Arabidopsis thaliana UDP-glycosyltransferase 71B7 (UGT71B7)

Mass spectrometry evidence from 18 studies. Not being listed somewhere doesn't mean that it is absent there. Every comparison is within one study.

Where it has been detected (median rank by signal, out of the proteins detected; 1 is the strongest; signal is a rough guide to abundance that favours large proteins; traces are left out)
- shoot: rank 1800 of 6100 (2 studies, 1400 to 2300)
- leaf: rank 1800 of 3200 (2 studies, 1800 to 1900)
- seedling: rank 2500 of 4900 (5 studies, 1700 to 3100)
- seed: rank 3300 of 7800 (1 study)
- whole plant: rank 2900 of 4800 (4 studies, 1800 to 6800)
- cell suspension culture: rank 3000 of 4800 (1 study)

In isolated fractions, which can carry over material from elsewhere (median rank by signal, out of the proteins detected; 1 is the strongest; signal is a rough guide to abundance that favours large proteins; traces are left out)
- cell suspension culture, soluble fraction: rank 1400 of 6000 (1 study)

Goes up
- pNHP1 line vs wild type, in leaves of 28-day-old Arabidopsis thaliana plants: 1.9x (n=3)
- pNHP2 line vs wild type, in leaves of 28-day-old Arabidopsis thaliana plants: 2.3x (n=3)
- 48 h phosphate resupply vs continued phosphate starvation, in shoots of Arabidopsis thaliana seedlings: 1.8x (n=4)
- carbon starvation vs control with carbon, in atg5 knockout, in Arabidopsis thaliana plants: 1.7x (n=4)
- carbon starvation vs control with carbon, in atg7 knockout, in Arabidopsis thaliana plants: 1.7x (n=4)
- carbon starvation vs control with carbon, in atg8 nine-gene mutant, in Arabidopsis thaliana plants: 1.7x (n=4)

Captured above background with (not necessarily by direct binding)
- MKK2-TurboID pull-down vs TurboID alone, in streptavidin-enriched biotinylated proteins from aerial parts of estradiol-induced transgenic Arabidopsis thaliana plants: 4.9x (n=3)